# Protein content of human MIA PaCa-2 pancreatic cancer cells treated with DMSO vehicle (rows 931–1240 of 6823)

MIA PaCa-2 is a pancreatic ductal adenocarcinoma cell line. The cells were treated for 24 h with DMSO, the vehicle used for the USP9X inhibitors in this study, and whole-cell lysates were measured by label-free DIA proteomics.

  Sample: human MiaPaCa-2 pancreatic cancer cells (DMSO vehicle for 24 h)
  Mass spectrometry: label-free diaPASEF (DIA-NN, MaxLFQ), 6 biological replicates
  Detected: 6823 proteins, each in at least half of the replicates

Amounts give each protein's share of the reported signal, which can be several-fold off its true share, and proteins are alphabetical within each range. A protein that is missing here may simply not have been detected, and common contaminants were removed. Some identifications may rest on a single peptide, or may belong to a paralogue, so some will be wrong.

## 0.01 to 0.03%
ABCB8; ABCE1; ABHD10; ABHD14B; ACAP2; ACTR1B/ACTR1A; ADAR; ADI1; ADK; ADSS2.
AGK; AHNAK2; AIMP1; AK1; ALDH1A3; ALDH3A2; ALDH4A1; ALDH7A1; ALDH9A1; ANP32E.
ANXA11; ANXA7; AP1B1; AP2A1; AP3D1; ARL3; ARL8A/ARL8B; ARL8B; ARPC5; ATAD3A.
ATP1B3; ATP5F1EP2; ATP5MJ; ATP5PD; ATP6V1A; ATP6V1B1/ATP6V1B2; BAG2; BCAT2; BLMH; BOP1.
BZW2; CACHD1; CAPG; CAPN1; CAPRIN1; CARM1; CAV1; CEPT1; CFL2; CIAPIN1.
CKAP4; CNPY2; COLGALT1; COPG1; COPS3; CORO1B; CTPS1; CTSB; DDX18; DDX27.
DDX42; DDX47; DHX36; DIAPH3; DLST; DOCK11; DPM1; DPP9; DTYMK; DYNC1I2.
DYNC1LI2; DYNLL1/DYNLL2; EDF1; EGFR; EIF2B3; EIF3D; EIF4B; EIF4G2; ELOC; EMG1.
EMP3; ENDOG; EPHA2/EPHB2/EPHB4/…; EPHX1; EPS15; ERLIN2; ERMP1; ESD; ESF1; ESYT2.
FABP5; G6PD; GCN1; GCSH; GEMIN5; GFM1; GNA13; GNB2; GRSF1; GSPT1.
GSR; GSS; GSTK1; GTF2I; GYG1; H1-0; HACD3; HEATR1; HK1/HK2; HLA-B/HLA-H/HLA-A/….
HMGB3; HNRNPUL2; HSD17B4; HSPA4L/HSPA4/HSPH1; IARS2; IDH2; IER5; IGF2R; IPO4; ITGB4.
KGD4; KIF5B; KRR1; L2HGDH; LAMTOR1; LAP3; LARP1; LAS1L; LBR; LRRC47.
LYPLA1; MAGED2/MAGED1; MAGOHB; MAPK1; MAPK3/MAPK1; MAT2A; MAT2B; MBNL2/MBNL1; MBOAT7; MCCC2.
MCM2; MCM6; MCM7; MCTS1; MICOS10; MOGS; MPDU1; MRPL14; MRPL15; MRPL16.
MRPL45; MRTO4; MTHFD1L; MYG1; MYH10; MYH7B/MYH8/MYH9/…; NAA10; NAA20; NAP1L4; NAPA.
NCDN; NCSTN; NDUFA10; NDUFB10; NDUFS3; NDUFV2; NIFK; NLN; NOL7; NOLC1.
NOP16; NRAS/KRAS; NSF; NSUN2; NT5E; NTMT1; NUCB2; OCIAD1; OGA; OGT.
OSTC; PABPC3; PAFAH1B1; PAK1/PAK2; PBDC1; PCID2; PCYOX1; PCYT1A; PDCD11; PDCD6.
PDCD6IP; PDHA1; PES1; PGAM5; PGLS; PHLDB2; PLOD3; PLS3; PMPCA; PNN.
PNPT1; PPAT; PPCS; PPM1G; PPME1; PPP2R2A; PQBP1; PRPF40A; PRPF6; PRPF8.
PRPSAP2/PRPSAP1; PRRC1; PSIP1; PSMD4; PSMD5; PSMG1; PSMG2; PTPA; PTTG1IP; PYCR2.
RAB1B; RAB21; RAB32; RAB35; RBBP7; RBM28; RBM4B/RBM4; RCC2; RDX; REEP5.
RNPS1; RPL36AL; RRM1; RRP1; RRP9; SAMM50; SAP18; SART1; SART3; SCARB1.
SDCBP; SEC11A; SEC13; SEC23IP; SEC24C; SEC61G; SEPTIN7; SF3A1; SF3A3; SGPL1.
SIPA1; SLC16A3; SLC25A1; SNRNP40; SNRPF; SNX11; SNX2/SNX1; SPAG9; SPCS1; SRI.
SRP68; SRRM2; SRRT; SUCLG2; SUGP2; SUPV3L1; SYNGR2; SYPL1; TAF15; TBCA.
TBL3; TCEA1; TFG; THRAP3; TLN1; TM9SF3; TMED2; TMEM245; TMEM97; TMX1.
TNPO1; TOMM70; TP53; TSN; TST; TTC1; TTLL12; TUBA1A; TWF1; U2SURP.
UBA2; UBAP2L; UBE2M; UBE2O; UBQLN2/UBQLN1; UBR4; UFM1; UPF1; UQCRFS1; USO1.
UTP3; VARS1; VASP; VPS4B/FIGNL1/VPS4A; WBP11; WDR18; WDR3; WDR43; WDR77; XPO7.